Plasmodium falciparum Uncharacterized protein PF3D7_1120600 (PF11_0213)

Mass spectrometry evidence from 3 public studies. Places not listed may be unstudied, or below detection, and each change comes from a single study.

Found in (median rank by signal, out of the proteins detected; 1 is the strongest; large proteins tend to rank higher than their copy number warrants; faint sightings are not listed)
• gametocytes: no. 390 of 2400 (1 study)
• stage V gametocytes: no. 1100 of 2300 (1 study)
• cultured cells: no. 1600 of 4200 (1 study)

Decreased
• GID2 knockout vs wild type [Plasmodium falciparum parasites in cultured human red blood cells, whole cell lysate]: 1.5-fold (n=5)
• GD1 knockout vs wild type, day 5 [Plasmodium falciparum gametocytes in cultured human red blood cells]: 1.6-fold (n=5)
• DPL deletion vs wild type, day 6 [Plasmodium falciparum IGP2 gametocytes in cultured human red blood cells]: 5.2-fold (n=4)
• DPL deletion vs wild type, day 9 [Plasmodium falciparum IGP2 gametocytes in cultured human red blood cells]: 7-fold (n=4)
• DPL deletion vs wild type, day 12 [Plasmodium falciparum IGP2 gametocytes in cultured human red blood cells]: 9-fold (n=4)